**Cytochrome P450 family 2 subfamily D polypeptide 6 (CYP2D6), Sus scrofa [Q1HLR0]**

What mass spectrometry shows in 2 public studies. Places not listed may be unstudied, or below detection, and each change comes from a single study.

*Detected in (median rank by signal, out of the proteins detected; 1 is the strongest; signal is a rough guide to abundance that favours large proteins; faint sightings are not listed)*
- liver  rank 1600 of 5600 (1 study)

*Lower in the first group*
- postnatal day 7 vs adult [liver microsomes of Göttingen minipigs]: 4.5x (n=4)
- postnatal day 3 vs adult [liver microsomes of Göttingen minipigs]: 6.4x (n=4)
- postnatal day 1 vs adult [liver microsomes of Göttingen minipigs]: 18x (n=4)
- gestational day 108 vs adult [liver microsomes of Göttingen minipigs]: 37x (n=4)